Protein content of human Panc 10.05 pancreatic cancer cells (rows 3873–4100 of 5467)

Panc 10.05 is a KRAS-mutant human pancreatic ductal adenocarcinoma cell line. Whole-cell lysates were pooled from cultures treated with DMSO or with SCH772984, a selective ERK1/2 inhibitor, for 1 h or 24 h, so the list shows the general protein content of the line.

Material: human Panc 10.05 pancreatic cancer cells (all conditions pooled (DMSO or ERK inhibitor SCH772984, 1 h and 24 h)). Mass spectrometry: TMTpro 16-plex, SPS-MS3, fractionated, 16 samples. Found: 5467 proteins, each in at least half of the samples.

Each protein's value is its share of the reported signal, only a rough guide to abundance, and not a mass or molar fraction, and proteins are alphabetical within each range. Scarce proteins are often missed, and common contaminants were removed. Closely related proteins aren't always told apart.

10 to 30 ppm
* A2ML1, Alpha-2-macroglobulin-like protein 1 [A8K2U0]
* AASS, Alpha-aminoadipic semialdehyde synthase, mitochondrial [Q9UDR5]
* ABL1, Tyrosine-protein kinase ABL1 [P00519]
* ADAM17, Disintegrin and metalloproteinase domain-containing protein 17 [P78536]
* AK6, Adenylate kinase isoenzyme 6 [Q9Y3D8]
* AMOTL2, Angiomotin-like protein 2 [Q9Y2J4]
* ANAPC10, Anaphase-promoting complex subunit 10 [Q9UM13]
* ARHGAP27, Rho GTPase-activating protein 27 [Q6ZUM4]
* ATF1, Cyclic AMP-dependent transcription factor ATF-1 [P18846]
* ATG5, Autophagy protein 5 [Q9H1Y0]
* ATP8B1, Phospholipid-transporting ATPase IC [O43520]
* AURKB, Aurora kinase B [Q96GD4]
* BABAM2, BRISC and BRCA1-A complex member 2 [Q9NXR7]
* BARD1, BRCA1-associated RING domain protein 1 [Q99728]
* BLOC1S5, Biogenesis of lysosome-related organelles complex 1 subunit 5 [Q8TDH9]
* BLTP3B, Bridge-like lipid transfer protein family member 3B [A0JNW5]
* BNIP1, Vesicle transport protein SEC20 [Q12981]
* BRD8, Bromodomain-containing protein 8 [Q9H0E9]
* C2orf49, Ashwin [Q9BVC5]
* C8orf33, UPF0488 protein C8orf33 [Q9H7E9]
* CA13, Carbonic anhydrase 13 [Q8N1Q1]
* CANT1, Soluble calcium-activated nucleotidase 1 [Q8WVQ1]
* CASP10, Caspase-10 [Q92851]
* CCDC150, Coiled-coil domain-containing protein 150 [Q8NCX0]
* CCDC186, Coiled-coil domain-containing protein 186 [Q7Z3E2]
* CCNT1, Cyclin-T1 [O60563]
* CD274, Programmed cell death 1 ligand 1 [Q9NZQ7]
* CDC37L1, Hsp90 co-chaperone Cdc37-like 1 [Q7L3B6]
* CDC42EP1, Cdc42 effector protein 1 [Q00587]
* CDK17, Cyclin-dependent kinase 17 [Q00537]
* CDKN1B, Cyclin-dependent kinase inhibitor 1B [P46527]
* CEMIP2, Cell surface hyaluronidase CEMIP2 [Q9UHN6]
* CEP152, Centrosomal protein of 152 kDa [O94986]
* CERS2, Ceramide synthase 2 [Q96G23]
* CHAF1A, Chromatin assembly factor 1 subunit A [Q13111]
* CHEK1, Serine/threonine-protein kinase Chk1 [O14757]
* CHURC1, Protein Churchill [Q8WUH1]
* CIAO2A, Cytosolic iron-sulfur assembly component 2A [Q9H5X1]
* CLCN3, H(+)/Cl(-) exchange transporter 3 [P51790]
* CLSTN1, Calsyntenin-1 [O94985]
* COA6, Cytochrome c oxidase assembly factor 6 homolog [Q5JTJ3]
* COG8, Conserved oligomeric Golgi complex subunit 8 [Q96MW5]
* CPLX1, Complexin-1 [O14810]
* CTNNAL1, Alpha-catulin [Q9UBT7]
* CXXC1, CXXC-type zinc finger protein 1 [Q9P0U4]
* CYP4F12, Cytochrome P450 4F12 [Q9HCS2]
* DCK, Deoxycytidine kinase [P27707]
* DENND11, DENN domain-containing protein 11 [A4D1U4]
* DENND2D, DENN domain-containing protein 2D [Q9H6A0]
* DGUOK, Deoxyguanosine kinase, mitochondrial [Q16854]
* DHRS1, Dehydrogenase/reductase SDR family member 1 [Q96LJ7]
* DNAJC21, DnaJ homolog subfamily C member 21 [Q5F1R6]
* DOCK6, Dedicator of cytokinesis protein 6 [Q96HP0]
* ELP4, Elongator complex protein 4 [Q96EB1]
* EMC7, Endoplasmic reticulum membrane protein complex subunit 7 [Q9NPA0]
* EPG5, Ectopic P granules protein 5 homolog [Q9HCE0]
* FANCL, E3 ubiquitin-protein ligase FANCL [Q9NW38]
* FDX2, Ferredoxin-2, mitochondrial [Q6P4F2]
* FUNDC2, FUN14 domain-containing protein 2 [Q9BWH2]
* FXN, Frataxin, mitochondrial [Q16595]
* GMEB2, Glucocorticoid modulatory element-binding protein 2 [Q9UKD1]
* GMIP, GEM-interacting protein [Q9P107]
* GNG5/GNG5B, Guanine nucleotide-binding protein G(I)/G(S)/G(O) subunit gamma-5 [P63218]
* GPAT3, Glycerol-3-phosphate acyltransferase 3 [Q53EU6]
* GPN3, GPN-loop GTPase 3 [Q9UHW5]
* GPR39, G-protein coupled receptor 39 [O43194]
* GTF3C6, General transcription factor 3C polypeptide 6 [Q969F1]
* GUSB, Beta-glucuronidase [P08236]
* HAUS2, HAUS augmin-like complex subunit 2 [Q9NVX0]
* HAUS3, HAUS augmin-like complex subunit 3 [Q68CZ6]
* HPS3, BLOC-2 complex member HPS3 [Q969F9]
* HPS6, BLOC-2 complex member HPS6 [Q86YV9]
* HS3ST1, Heparan sulfate glucosamine 3-O-sulfotransferase 1 [O14792]
* HSD17B7, 3-keto-steroid reductase/17-beta-hydroxysteroid dehydrogenase 7 [P56937]
* IFT74, Intraflagellar transport protein 74 homolog [Q96LB3]
* IGF2, Insulin-like growth factor 2 [P01344]
* IGFBP6, Insulin-like growth factor-binding protein 6 [P24592]
* IRAK1, Interleukin-1 receptor-associated kinase 1 [P51617]
* KANK2, KN motif and ankyrin repeat domain-containing protein 2 [Q63ZY3]
* KANSL3, KAT8 regulatory NSL complex subunit 3 [Q9P2N6]
* KCNN4, Intermediate conductance calcium-activated potassium channel protein 4 [O15554]
* KPNA3, Importin subunit alpha-4 [O00505]
* LAMTOR5, Ragulator complex protein LAMTOR5 [O43504]
* LGALS8, Galectin-8 [O00214]
* LRRC14, Leucine-rich repeat-containing protein 14 [Q15048]
* LRRC41, Leucine-rich repeat-containing protein 41 [Q15345]
* LRWD1, Leucine-rich repeat and WD repeat-containing protein 1 [Q9UFC0]
* LSM7, U6 snRNA-associated Sm-like protein LSm7 [Q9UK45]
* LUC7L, Putative RNA-binding protein Luc7-like 1 [Q9NQ29]
* LY75, Lymphocyte antigen 75 [O60449]
* LZIC, Protein LZIC [Q8WZA0]
* MCAT, Malonyl-CoA-acyl carrier protein transacylase, mitochondrial [Q8IVS2]
* MCUB, Calcium uniporter regulatory subunit MCUb, mitochondrial [Q9NWR8]
* MCUR1, Mitochondrial calcium uniporter regulator 1 [Q96AQ8]
* MED13, Mediator of RNA polymerase II transcription subunit 13 [Q9UHV7]
* METTL15, 12S rRNA N(4)-cytidine methyltransferase METTL15 [A6NJ78]
* MFN1, Mitofusin-1 [Q8IWA4]
* MICU2, Calcium uptake protein 2, mitochondrial [Q8IYU8]
* MLX, Max-like protein X [Q9UH92]
* MOCS2, Molybdopterin synthase catalytic subunit [O96007]
* MOCS3, Adenylyltransferase and sulfurtransferase MOCS3 [O95396]
* MRPL10, Large ribosomal subunit protein uL10m [Q7Z7H8]
* MRPL2, Large ribosomal subunit protein uL2m [Q5T653]
* MRPS12, Small ribosomal subunit protein uS12m [O15235]
* MTMR9, Myotubularin-related protein 9 [Q96QG7]
* MYO5B, Unconventional myosin-Vb [Q9ULV0]
* NACC1, Nucleus accumbens-associated protein 1 [Q96RE7]
* NBEAL1, Neurobeachin-like protein 1 [Q6ZS30]
* NDUFA7, NADH dehydrogenase [ubiquinone] 1 alpha subcomplex subunit 7 [O95182]
* NDUFAF3, NADH dehydrogenase [ubiquinone] 1 alpha subcomplex assembly factor 3 [Q9BU61]
* NDUFB1, NADH dehydrogenase [ubiquinone] 1 beta subcomplex subunit 1 [O75438]
* NDUFC2/NDUFC2-KCTD14, NADH dehydrogenase [ubiquinone] 1 subunit C2 [O95298]
* NDUFS4, NADH dehydrogenase [ubiquinone] iron-sulfur protein 4, mitochondrial [O43181]
* NEU1, Sialidase-1 [Q99519]
* NFATC2, Nuclear factor of activated T-cells, cytoplasmic 2 [Q13469]
* NFIB, Nuclear factor 1 B-type [O00712]
* NGDN, Neuroguidin [Q8NEJ9]
* NOM1, Nucleolar MIF4G domain-containing protein 1 [Q5C9Z4]
* NYNRIN, Protein NYNRIN [Q9P2P1]
* PAAF1, Proteasomal ATPase-associated factor 1 [Q9BRP4]
* PAK1IP1, p21-activated protein kinase-interacting protein 1 [Q9NWT1]
* PCLAF, PCNA-associated factor [Q15004]
* PDK2, [Pyruvate dehydrogenase (acetyl-transferring)] kinase isozyme 2, mitochondrial [Q15119]
* PDRG1, p53 and DNA damage-regulated protein 1 [Q9NUG6]
* PEX26, Peroxisome assembly protein 26 [Q7Z412]
* PEX6, Peroxisomal ATPase PEX6 [Q13608]
* PGRMC2, Membrane-associated progesterone receptor component 2 [O15173]
* PHACTR4, Phosphatase and actin regulator 4 [Q8IZ21]
* PHF2, Lysine-specific demethylase PHF2 [O75151]
* PHKA2, Phosphorylase b kinase regulatory subunit alpha, liver isoform [P46019]
* PIP4K2B, Phosphatidylinositol 5-phosphate 4-kinase type-2 beta [P78356]
* PIP4P2, Type 2 phosphatidylinositol 4,5-bisphosphate 4-phosphatase [Q8N4L2]
* PITX1, Pituitary homeobox 1 [P78337]
* PKP4, Plakophilin-4 [Q99569]
* PLCB4, 1-phosphatidylinositol 4,5-bisphosphate phosphodiesterase beta-4 [Q15147]
* PLEKHA2, Pleckstrin homology domain-containing family A member 2 [Q9HB19]
* PLXNA1, Plexin-A1 [Q9UIW2]
* PMVK, Phosphomevalonate kinase [Q15126]
* POLA2, DNA polymerase alpha subunit B [Q14181]
* POLR1H, DNA-directed RNA polymerase I subunit RPA12 [Q9P1U0]
* POLR3D, DNA-directed RNA polymerase III subunit RPC4 [P05423]
* POLR3E, DNA-directed RNA polymerase III subunit RPC5 [Q9NVU0]
* POMP, Proteasome maturation protein [Q9Y244]
* PRKAG2, 5'-AMP-activated protein kinase subunit gamma-2 [Q9UGJ0]
* QSER1, Glutamine and serine-rich protein 1 [Q2KHR3]
* RAB11B, Ras-related protein Rab-11B [Q15907]
* RAB12, Ras-related protein Rab-12 [Q6IQ22]
* RAB3B, Ras-related protein Rab-3B [P20337]
* RAMAC/RAMACL, RNA guanine-N7 methyltransferase activating subunit [Q9BTL3]
* RARS2, Probable arginine--tRNA ligase, mitochondrial [Q5T160]
* RCC1L, RCC1-like G exchanging factor-like protein [Q96I51]
* REEP4, Receptor expression-enhancing protein 4 [Q9H6H4]
* RIMOC1, RAB7A-interacting MON1-CCZ1 complex subunit 1 [A6NDU8]
* RIOX2, Ribosomal oxygenase 2 [Q8IUF8]
* RLIG1, RNA ligase 1 [Q8N999]
* RNF17, RING finger protein 17 [Q9BXT8]
* RNF25, E3 ubiquitin-protein ligase RNF25 [Q96BH1]
* RNPC3, RNA-binding region-containing protein 3 [Q96LT9]
* RPA2, Replication protein A 32 kDa subunit [P15927]
* RRP7A, Ribosomal RNA-processing protein 7 homolog A [Q9Y3A4]
* RSAD2, S-adenosylmethionine-dependent nucleotide dehydratase RSAD2 [Q8WXG1]
* RSL24D1, Probable ribosome biogenesis protein RLP24 [Q9UHA3]
* RUSC1, AP-4 complex accessory subunit RUSC1 [Q9BVN2]
* RXRB, Retinoic acid receptor RXR-beta [P28702]
* SASS6, Spindle assembly abnormal protein 6 homolog [Q6UVJ0]
* SCD5, Stearoyl-CoA desaturase 5 [Q86SK9]
* SCRN3, Secernin-3 [Q0VDG4]
* SDHC, Succinate dehydrogenase cytochrome b560 subunit, mitochondrial [Q99643]
* SENP3, Sentrin-specific protease 3 [Q9H4L4]
* SERINC3, Serine incorporator 3 [Q13530]
* SFXN4, Sideroflexin-4 [Q6P4A7]
* SH3YL1, SH3 domain-containing YSC84-like protein 1 [Q96HL8]
* SHPK, Sedoheptulokinase [Q9UHJ6]
* SLC17A5, Sialin [Q9NRA2]
* SLC25A17, Peroxisomal membrane protein PMP34 [O43808]
* SLC39A11, Zinc transporter ZIP11 [Q8N1S5]
* SNRPF, Small nuclear ribonucleoprotein F [P62306]
* SPAG7, Sperm-associated antigen 7 [O75391]
* SREBF2, Sterol regulatory element-binding protein 2 [Q12772]
* SSU72, RNA polymerase II subunit A C-terminal domain phosphatase SSU72 [Q9NP77]
* SURF1, Surfeit locus protein 1 [Q15526]
* SUZ12, Polycomb protein SUZ12 [Q15022]
* TAF12, Transcription initiation factor TFIID subunit 12 [Q16514]
* TAF2, Transcription initiation factor TFIID subunit 2 [Q6P1X5]
* TANGO6, Transport and Golgi organization protein 6 homolog [Q9C0B7]
* TBC1D13, TBC1 domain family member 13 [Q9NVG8]
* TCF25, Ribosome quality control complex subunit TCF25 [Q9BQ70]
* TGFB1, Transforming growth factor beta-1 proprotein [P01137]
* THG1L, Probable tRNA(His) guanylyltransferase [Q9NWX6]
* TIMM17B, Mitochondrial import inner membrane translocase subunit Tim17-B [O60830]
* TIMM8A, Mitochondrial import inner membrane translocase subunit Tim8 A [O60220]
* TLE3, Transducin-like enhancer protein 3 [Q04726]
* TLK2, Serine/threonine-protein kinase tousled-like 2 [Q86UE8]
* TM9SF1, Transmembrane 9 superfamily member 1 [O15321]
* TMEM201, Transmembrane protein 201 [Q5SNT2]
* TMEM9B, Transmembrane protein 9B [Q9NQ34]
* TMLHE, Trimethyllysine dioxygenase, mitochondrial [Q9NVH6]
* TOMM20, Mitochondrial import receptor subunit TOM20 homolog [Q15388]
* TP53RK, EKC/KEOPS complex subunit TP53RK [Q96S44]
* TPRN, Taperin [Q4KMQ1]
* TRIM24, Transcription intermediary factor 1-alpha [O15164]
* TRIM27, Zinc finger protein RFP [P14373]
* TRIM38, E3 ubiquitin-protein ligase TRIM38 [O00635]
* TRIT1, tRNA dimethylallyltransferase [Q9H3H1]
* TTF2, Transcription termination factor 2 [Q9UNY4]
* TTN, Titin [Q8WZ42]
* TTPAL, Alpha-tocopherol transfer protein-like [Q9BTX7]
* UBAC2, Ubiquitin-associated domain-containing protein 2 [Q8NBM4]
* UBE2E1, Ubiquitin-conjugating enzyme E2 E1 [P51965]
* UBE2F, NEDD8-conjugating enzyme UBE2F [Q969M7]
* UNC119B, Protein unc-119 homolog B [A6NIH7]
* UNG, Uracil-DNA glycosylase [P13051]
* USE1, Vesicle transport protein USE1 [Q9NZ43]
* UXS1, UDP-glucuronic acid decarboxylase 1 [Q8NBZ7]
* VEZF1, Vascular endothelial zinc finger 1 [Q14119]
* VEZT, Vezatin [Q9HBM0]
* VIPAS39, Spermatogenesis-defective protein 39 homolog [Q9H9C1]
* VPS37A, Vacuolar protein sorting-associated protein 37A [Q8NEZ2]
* VPS52, Vacuolar protein sorting-associated protein 52 homolog [Q8N1B4]
* WDR45, WD repeat domain phosphoinositide-interacting protein 4 [Q9Y484]
* XPNPEP3, Xaa-Pro aminopeptidase 3 [Q9NQH7]
* ZC3H13, Zinc finger CCCH domain-containing protein 13 [Q5T200]
* ZDHHC5, Palmitoyltransferase ZDHHC5 [Q9C0B5]
* ZFC3H1, Zinc finger C3H1 domain-containing protein [O60293]
* ZGPAT, Zinc finger CCCH-type with G patch domain-containing protein [Q8N5A5]
* ZHX2, Zinc fingers and homeoboxes protein 2 [Q9Y6X8]
* ZNF346, Zinc finger protein 346 [Q9UL40]
* ZNF800, Zinc finger protein 800 [Q2TB10]